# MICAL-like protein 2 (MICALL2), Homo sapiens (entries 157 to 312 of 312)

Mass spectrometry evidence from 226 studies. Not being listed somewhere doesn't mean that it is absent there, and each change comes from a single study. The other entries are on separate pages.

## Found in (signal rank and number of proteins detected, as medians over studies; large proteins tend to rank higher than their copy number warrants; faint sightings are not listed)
- HUVEC: #4900 of 7900 (2 studies, 4300 to 5400)
- HPAC cells: #4300 of 6100 (1 study)
- liver endothelial cells: #5100 of 8400 (1 study)
- SK-MEL-28 cells: #5800 of 11000 (1 study)
- SNU-423 cells: #4500 of 6600 (1 study)
- NALM-6 cells: #5000 of 8100 (1 study)
- HT-1080 cells: #5300 of 8900 (1 study)
- SaOS-2 cells: #4700 of 7000 (1 study)
- HCT116 cells: #5100 of 8100 (4 studies, 3000 to 5700)
- U-87 MG cells: #4800 of 7400 (1 study)
- lung endothelial cells: #5300 of 8500 (1 study)
- TEX cells: #4700 of 6800 (1 study)
- ovarian tumor: #4900 of 7300 (1 study)
- HFFF2 cells (Homo sapiens with Human betaherpesvirus 5): #4700 of 6800 (1 study)
- SK-MEL-2 cells: #5200 of 8000 (1 study)
- foreskin fibroblasts: #5500 of 9000 (1 study)
- aortic endothelial cells: #5400 of 8600 (1 study)
- medulloblastoma: #5000 of 7200 (1 study)
- kidney endothelial cells: #5400 of 8500 (1 study)
- endothelial colony forming cells: #5400 of 8300 (1 study)
- 1BR3-hTERT cells: #5200 of 7400 (1 study)
- melanoma cells: #5200 of 7400 (1 study)
- COR-L24 cells: #5600 of 8500 (1 study)
- brain endothelial cells: #5800 of 8500 (1 study)

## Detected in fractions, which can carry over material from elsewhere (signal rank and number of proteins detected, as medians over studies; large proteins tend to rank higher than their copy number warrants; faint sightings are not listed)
- K562 cells, NP-40-soluble fraction: #1500 of 5400 (1 study)

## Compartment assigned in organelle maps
- nucleus (UniProt gives cell membrane and cell junction): NCI-H1975 cells, SGBS preadipocytes

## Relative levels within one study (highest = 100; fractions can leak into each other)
- biliary tract cancer cell lines 100, thyroid cancer cells 72, central nervous system cancer cell lines 72, breast cancer cell lines 62, down to haematopoietic and lymphoid cancer cell lines 22
- MCF7 cells 100, SK-BR-3 cells 98, HCC70 cells 97, HCC1187 cells 82, down to BT-549 cells 38
- MDA-MB-157 cells 100, MCF7 cells 89, BT-20 cells 87, HCC1419 cells 71, down to CAL-51 cells 33
- SUM185PE cells 100, MDA-MB-468 cells 94, HCC1937 cells 68, MDA-MB-453 cells 57, down to HCC2157 cells 30
- HT-29 cells 100, RKO cells 15, induced pluripotent stem cells 12
- UT-7 cells 100, HEL92.1.7 cells 44, SET-2 cells 43, OCI-AML3 cells 38, down to RS4;11 cells 7
- COG-LL-394h cells 100, KARPAS-45 cells 86, PEER cells 76, A3 cells 65, down to MN-60 cells 18
- CAL-33 cells 100, SK-N-AS cells 32, Jurkat cells 2
- MCF7 cells 100, K562 cells 71, NCI-H1975 cells 49, SK-MEL-2 cells 36, down to LPS141 cells 10
- AsPC-1 cells 100, SW1990 cells 45, PANC-1 cells 42, HPAC cells 29, down to Panc 10.05 cells 7

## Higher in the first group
- human A549 lung adenocarcinoma cells | bleomycin (60 ug/mL, 72 h) vs DMSO control | 1.7-fold (n=5)
- human ASC/TERT1 adipose-derived mesenchymal stem cells carrying a control shRNA vector | osteogenic induction for 14 days vs growth medium (day 0), control shRNA cells | 1.9-fold (n=3)
- human BT474 breast cancer cells | 20 µM E2 vs untreated | 1.6-fold (n=4)
- differentiated epithelial cells of human colon organoids grown in vitro vs stem cells of human colon organoids grown in vitro | differentiated cells vs stem cells | 1.7-fold (n=3)
- human GSC456 glioblastoma stem cells | YRDC knockdown vs control knockdown, both in high threonine medium | 1.5-fold (n=4)
- human HEK293 cells | ATP5F1B knockout vs wild type | quantified only in ATP5F1B KO (n=3)
- NP-40-insoluble fraction of human IMR90 lung fibroblasts | replicative senescent vs proliferative | 1.6-fold (n=4)
- proliferative early-passage human IMR90 lung fibroblasts | Inflachromene (5 days) vs untreated | 1.9-fold (n=3)
- H9 human embryonic stem cells differentiating into induced neurons by NGN2 induction | day 1 vs day 0 of neuronal differentiation | 1.6-fold (n=2)
- H9 human embryonic stem cells differentiating into induced neurons by NGN2 induction | day 2 vs day 0 of neuronal differentiation | 2.8-fold (n=2)
- H9 human embryonic stem cells differentiating into induced neurons by NGN2 induction | day 4 vs day 0 of neuronal differentiation | 3.1-fold (n=2)
- H9 human embryonic stem cells differentiating into induced neurons by NGN2 induction | day 6 vs day 0 of neuronal differentiation | 4.2-fold (n=2); this study has 6 more such comparisons
- decellularized extracellular matrix deposited by iPSC-derived cardiac fibroblasts | pro-fibrotic conditions (no bFGF, higher seeding density) vs control (bFGF) | 4.1-fold (n=3)
- human jejunal enteroids derived from adult stem cells | basal-out suspension culture vs Matrigel culture, both in differentiation medium for 6 days | 3-fold (n=4)
- lysosomes isolated by Lyso-IP from human K562 CRISPRi cells (total lysosomal extract) | MYLIP knockdown vs non-targeting control | 1.9-fold (n=3)
- human MCF10A cells | TGF-β1 (10 days) vs untreated | 1.7-fold (n=2)
- human MCF7 breast cancer cells | long-term estrogen-deprived (LTED) cells in their own estrogen-free medium vs parental cells in normal medium | 1.5-fold (n=3)
- human MCF7 breast cancer cells | long-term estrogen deprivation vs parental regular medium | 1.6-fold (n=3)
- human MDA-MB-231 breast cancer cells | palbociclib (7 days) vs DMSO, in serum-containing medium | 1.4-fold (n=2)
- human PaTu-8902 pancreatic cancer cells | 5 uM brequinar (24 h) vs DMSO | 1.5-fold (n=3)
- human PC-3 prostate cancer cells | long-term zinc treatment vs untreated | quantified only in PC-3 zinc (n=3)
- human PC3 prostate cancer cells vs human RWPE-1 benign prostate epithelial cells | PC3 prostate cancer cells vs benign RWPE-1 cells, both in MEM | 1.5-fold (n=3)
- human THP-1 cells | Semliki Forest virus infection vs mock | quantified only in SFV infected (n=4)
- human WI-38 fibroblast cells | aging vs control | 1.8-fold

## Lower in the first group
- adrenal gland tissue from children | adrenocortical tumour vs normal adrenal tissue | 2.5-fold (n=32)
- primary human brain astrocytes cultured from healthy cortical tissue | SARS-CoV-2 infection vs mock | 1.4-fold (n=3)
- primary human brain astrocytes cultured from healthy cortical tissue | HIV-1 and SARS-CoV-2 co-infection vs mock | 1.3-fold (n=3)
- surgically resected breast tissue from patients with triple-negative breast cancer | triple-negative breast tumor vs matched adjacent non-tumor tissue | 2.8-fold (n=9)
- adipocytes differentiated in culture from stromal vascular fraction cells of human subcutaneous adipose tissue | rosiglitazone vs solvent control | 1.5-fold (n=7)
- human Hep3B hepatoma cells with endogenous PNPLA3 (HiBiT-tagged) | PNPLA3-I148M vs wild-type PNPLA3 | 1.4-fold (n=8)
- human Hep3B hepatoma cells with endogenous PNPLA3 (HiBiT-tagged) | PNPLA3-I148M vs wild-type PNPLA3, both treated with oleic acid for 16 h | 1.4-fold (n=8)
- human imBMEP-A immortalized bone marrow erythroid progenitor cells | day 7 vs day 0 of differentiation | 3.2-fold (n=8)
- human induced pluripotent stem cells 201B7 vs human dermal fibroblasts HDF1388 in culture | iPSC 201B7 vs parental dermal fibroblasts | quantified only in Fibroblasts (n=3)
- lysosomes isolated by Lyso-IP from human K562 CRISPRi cells (total lysosomal extract) | ATP6V1E1 knockdown vs non-targeting control | 1.4-fold (n=3)
- human K562 chronic myeloid leukemia cells and their imatinib-resistant derivative ImR | imatinib-resistant ImR vs parental K562, both drug-free | 1.4-fold (n=4)
- fresh-frozen tumour tissue from patients with liver or bile duct cancers | hepatocellular carcinoma vs intrahepatic cholangiocarcinoma on normal liver | 4.7-fold (n=6)
- early-stage non-small cell lung cancer tumours | large cell neuroendocrine carcinoma vs adenocarcinoma | 1.4-fold (n=10)
- human MCF7 breast cancer cells | tamoxifen-resistant (TAMR) vs parental, both serum-starved and unstimulated | 1.9-fold (n=3)
- human MCF7 breast cancer cells | tamoxifen-resistant (TAMR) cells with 4-hydroxytamoxifen vs parental cells in normal medium | 3.4-fold (n=3)
- human NB1 neuroblastoma cells | ALKAL2 with lorlatinib vs ALKAL2 alone, 24 h | 1.4-fold (n=2)
- human RPE1 cells arrested in G1 with palbociclib | enlarged cells vs contact-inhibited cells, both in palbociclib for 6 days | 1.8-fold (n=3)
- in vitro differentiated human SGBS adipocytes | rosiglitazone vs DMSO (4 days) | 1.8-fold (n=4)
- in vitro differentiated human SGBS adipocytes | 10 µM TBBPS vs DMSO (4 days) | 2.1-fold (n=4)
- in vitro differentiated human SGBS adipocytes | 10 µM TCBPS vs DMSO (4 days) | 1.7-fold (n=4)
- in vitro differentiated human SGBS adipocytes | rosiglitazone vs DMSO (8 days) | 2.2-fold (n=3); this study has 2 more such comparisons
- human UM-Chor1 chordoma cells expressing Cas9 | TBXT-inhibiting DARPin D4 vs control DARPin E3_5, both with non-targeting sgRNA | 1.6-fold (n=3)
- tissue-engineered human veins | reconditioning with whole blood vs decellularized | 1.3-fold (n=15)

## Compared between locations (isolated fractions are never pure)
- Homo sapiens | blood outgrowth endothelial cells vs umbilical vein endothelial cells, both untreated | 2.5-fold higher (n=3)
- Homo sapiens | hepatic stellate cells vs hepatocytes | quantified only in Stellate cells (n=3)
- Homo sapiens | HepG2 cells vs PH5CH hepatocytes | 5.4-fold lower (n=3)
- Homo sapiens | HT-29 cells vs iPSCs | 8.5-fold higher (n=3)

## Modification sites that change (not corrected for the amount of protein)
- S125 phosphorylation (Q8IY33): human RPE-1 retinal pigment epithelial cells | DYRK1A(WT)-SFB overexpression vs parental | 1.6-fold higher (n=4)
- S143 phosphorylation (Q8IY33): human DLD-1 cells | 10% serum (10 min) vs untreated | 1.9-fold lower (n=4)
- S143 phosphorylation (Q8IY33): human HaCaT cells | 10% serum (10 min) vs untreated | 2.8-fold lower (n=4)
- S143 phosphorylation (Q8IY33): human ML-1 cells | 10% serum (10 min) vs untreated | 2.2-fold lower (n=4)
- S143 phosphorylation (Q8IY33): human skin-derived mast cells cultured from skin | SCF (8 min) vs untreated | 5.3-fold lower (n=3)
- S143 phosphorylation (Q8IY33): human skin-derived mast cells cultured from skin | SCF (30 min) vs untreated | 3.2-fold lower (n=3)
- S143 phosphorylation (Q8IY33): human skin-derived mast cells cultured from foreskin tissue | SCF (8 min) vs untreated | 5.3-fold lower (n=3)
- S143 phosphorylation (Q8IY33): human skin-derived mast cells cultured from foreskin tissue | SCF (30 min) vs untreated | 3.2-fold lower (n=3)
- S153 phosphorylation (Q8IY33): human DLD-1 cells | 10% serum (10 min) vs untreated | 2-fold higher (n=4)
- S153 phosphorylation (Q8IY33): human HaCaT cells | 10% serum (10 min) vs untreated | 2.6-fold lower (n=4)
- S153 phosphorylation (Q8IY33): human ML-1 cells | 10% serum (10 min) vs untreated | 1.7-fold lower (n=4)
- S153 phosphorylation (Q8IY33): human retinal pigment epithelial cells | USP7 inhibitor (4 h) vs untreated | 2-fold higher (n=2)
- S153 phosphorylation (Q8IY33): differentiated human SGBS adipocytes at day 12 | 2 µM rosiglitazone vs solvent control | 2.6-fold lower (n=4)
- S153 phosphorylation (Q8IY33): differentiated human SGBS adipocytes at day 12 vs human SGBS preadipocytes | differentiated adipocytes (solvent) vs preadipocytes | 1.9-fold higher (n=4)
- S153 phosphorylation (Q8IY33): human pluripotent stem cells differentiating into cerebral organoids | 8 days vs 0 min of differentiation | 1.3-fold higher (n=4)
- S153 phosphorylation (Q8IY33): human SW837 colorectal cancer cells | MRTX1257 (72 h) vs DMSO | 1.3-fold higher (n=4)
- S247 phosphorylation (Q8IY33): human MIA PaCa-2 pancreatic cancer cells | MRTX1257 (24 h) vs DMSO | 1.5-fold higher (n=4)
- S247 phosphorylation (Q8IY33): human MIA PaCa-2 cells | 10% serum (10 min) vs untreated | 150-fold higher (n=4)
- S247 phosphorylation (Q8IY33): human skin-derived mast cells cultured from skin | SCF (8 min) vs untreated | 8.5-fold lower (n=3)
- S247 phosphorylation (Q8IY33): human skin-derived mast cells cultured from skin | SCF (30 min) vs untreated | 7.6-fold lower (n=3)
- S247 phosphorylation (Q8IY33): human skin-derived mast cells cultured from foreskin tissue | SCF (8 min) vs untreated | 8.5-fold lower (n=3)
- S247 phosphorylation (Q8IY33): human skin-derived mast cells cultured from foreskin tissue | SCF (30 min) vs untreated | 7.6-fold lower (n=3)
- S249 phosphorylation (Q8IY33): human BT-474 cells | 10% serum (10 min) vs untreated | 1.8-fold lower (n=4)
- S249 phosphorylation (Q8IY33): human cardiac myocytes (HCM) in culture | 10% serum (10 min) vs untreated | 3.2-fold lower (n=4)
- S249 phosphorylation (Q8IY33): human DLD-1 cells | 10% serum (10 min) vs untreated | 1.7-fold lower (n=4)
- S249 phosphorylation (Q8IY33): human HaCaT cells | 10% serum (10 min) vs untreated | 35-fold lower (n=4)
- S249 phosphorylation (Q8IY33): human MIA PaCa-2 cells | 10% serum (10 min) vs untreated | 2.6-fold lower (n=4)
- S249 phosphorylation (Q8IY33): human ML-1 cells | 10% serum (10 min) vs untreated | 1.7-fold lower (n=4)
- S249 phosphorylation (Q8IY33): human RPE-1 retinal pigment epithelial cells | kinase-dead DYRK1A(K188R)-SFB vs wild-type DYRK1A-SFB overexpression | 1.3-fold lower (n=4)
- S249 phosphorylation (Q8IY33): differentiated human SGBS adipocytes at day 12 | 2 µM rosiglitazone vs solvent control | 2.1-fold lower (n=4)
- S249 phosphorylation (Q8IY33): differentiated human SGBS adipocytes at day 12 vs human SGBS preadipocytes | differentiated adipocytes (solvent) vs preadipocytes | 1.9-fold higher (n=4)
- S294 phosphorylation (Q8IY33): human MCF7 breast cancer cells | tamoxifen-resistant (TAMR) vs parental, both serum-starved and unstimulated | 5.2-fold lower (n=3)
- S294 phosphorylation (Q8IY33): human SW-480 colorectal adenocarcinoma cells | LB-100 (4 µM, 12 h) vs untreated | 1.8-fold higher (n=4)
- S318 phosphorylation (Q8IY33): human ML-1 cells | 10% serum (10 min) vs untreated | 2.3-fold lower (n=4)
- S649 phosphorylation (Q8IY33): human cardiac myocytes (HCM) in culture | 10% serum (10 min) vs untreated | 1.8-fold higher (n=4)
- S649 phosphorylation (Q8IY33): human NCI-H358 lung cancer cells | MRTX1257 (24 h) vs DMSO | 1.4-fold higher (n=4)
- S649 phosphorylation (Q8IY33): human MIA PaCa-2 pancreatic cancer cells | MRTX1257 (24 h) vs DMSO | 1.4-fold higher (n=4)
- S649 phosphorylation (Q8IY33): human ML-1 cells | 10% serum (10 min) vs untreated | 2-fold higher (n=4)
- S649 phosphorylation (Q8IY33): human OVCAR5 ovarian cancer cells | cisplatin for 24 h vs untreated, V5-CT45 cells | 1.7-fold lower (n=4)
- S649 phosphorylation (Q8IY33): human retinal pigment epithelial cells | USP7 inhibitor (2 h) vs untreated | 1.3-fold higher (n=3)
- S649 phosphorylation (Q8IY33): human retinal pigment epithelial cells | USP7 inhibitor (4 h) vs untreated | 1.4-fold higher (n=2)
- S649 and/or S658 and/or S660 phosphorylation (Q8IY33): differentiated human SGBS adipocytes at day 12 | 2 µM rosiglitazone vs solvent control | 3.6-fold lower (n=4)
- S649 and/or S658 and/or S660 phosphorylation (Q8IY33): differentiated human SGBS adipocytes at day 12 vs human SGBS preadipocytes | differentiated adipocytes (solvent) vs preadipocytes | 2.4-fold higher (n=4)
- S653 phosphorylation (Q8IY33): human HaCaT cells | 10% serum (10 min) vs untreated | 9.7-fold lower (n=4)
- S658 phosphorylation (Q8IY33): human DLD-1 cells | 10% serum (10 min) vs untreated | 1.8-fold higher (n=4)
- S658 phosphorylation (Q8IY33): human U251 glioblastoma cells | 10 µM ALGERNON (72 h) vs untreated | 1.6-fold lower (n=4)
- S660 phosphorylation (Q8IY33): human DLD-1 cells | 10% serum (10 min) vs untreated | 1.8-fold higher (n=4)
- S660 phosphorylation (Q8IY33): human NCI-H358 lung cancer cells | MRTX1257 (24 h) vs DMSO | 1.4-fold higher (n=4)
- S660 phosphorylation (Q8IY33): human SW837 colorectal cancer cells | MRTX1257 (72 h) vs DMSO | 3.9-fold higher (n=4)
- S660 phosphorylation (Q8IY33): orthotopic xenograft tumours of human HPAF-II pancreatic cancer cells in NSG mice | ETC-159 (56 h) vs vehicle | 2.5-fold higher (n=5)
- S712 phosphorylation (Q8IY33): human cardiac myocytes (HCM) in culture | 10% serum (10 min) vs untreated | 2.6-fold lower (n=4)
- S712 phosphorylation (Q8IY33): human HaCaT cells | 10% serum (10 min) vs untreated | 2.8-fold lower (n=4)
- S712 phosphorylation (Q8IY33): human foreskin fibroblast HFF-1 cells | monkeypox virus infection (24 h) vs mock | 1.8-fold higher (n=5)
- S712 phosphorylation (Q8IY33): human ML-1 cells | 10% serum (10 min) vs untreated | 2.7-fold lower (n=4)
- S712 phosphorylation (Q8IY33): human OVCAR5 ovarian cancer cells | cisplatin for 24 h vs untreated, V5 control cells | 3.2-fold higher (n=4)
- S712 phosphorylation (Q8IY33): human OVCAR5 ovarian cancer cells | cisplatin for 24 h vs untreated, V5-CT45 cells | 4.1-fold higher (n=4)
- S712 phosphorylation (Q8IY33): human pluripotent stem cells differentiating into cerebral organoids | 4 days vs 0 min of differentiation | 1.4-fold higher (n=4)
- S712 phosphorylation (Q8IY33): human pluripotent stem cells differentiating into cerebral organoids | 8 days vs 0 min of differentiation | 1.6-fold higher (n=4)
- S726 phosphorylation (Q8IY33): human cardiac myocytes (HCM) in culture | 10% serum (10 min) vs untreated | 19-fold higher (n=4)
- S726 phosphorylation (Q8IY33): human DLD-1 cells | 10% serum (10 min) vs untreated | 99-fold higher (n=4)
- S726 phosphorylation (Q8IY33): human HaCaT cells | 10% serum (10 min) vs untreated | 7-fold higher (n=4)
- S726 phosphorylation (Q8IY33): human foreskin fibroblast HFF-1 cells | monkeypox virus infection (12 h) vs mock | 2.1-fold higher (n=5)
- S726 phosphorylation (Q8IY33): human ML-1 cells | 10% serum (10 min) vs untreated | 320-fold higher (n=4)
- T330 phosphorylation (Q8IY33): human PANC-1 pancreatic carcinoma cells | vvDD-IL2 vaccinia virus infection vs mock | 1.4-fold lower (n=4)
- T407 phosphorylation (Q8IY33): human BT-474 cells | 10% serum (10 min) vs untreated | 13-fold higher (n=4)
- T723 phosphorylation (Q8IY33): human cardiac myocytes (HCM) in culture | 10% serum (10 min) vs untreated | 220-fold lower (n=4)
- T725 phosphorylation (Q8IY33): human skin-derived mast cells cultured from skin | SCF (8 min) vs untreated | quantified only in SCF 8 min (n=3)
- T725 phosphorylation (Q8IY33): human skin-derived mast cells cultured from foreskin tissue | SCF (8 min) vs untreated | quantified only in SCF 8 min (n=3)
- Y59 phosphotyrosine (Q8IY33): washed blood platelets from healthy adult volunteers | CRP-XL (10 µg/ml, 5 min) vs resting | 4.9-fold higher (n=5)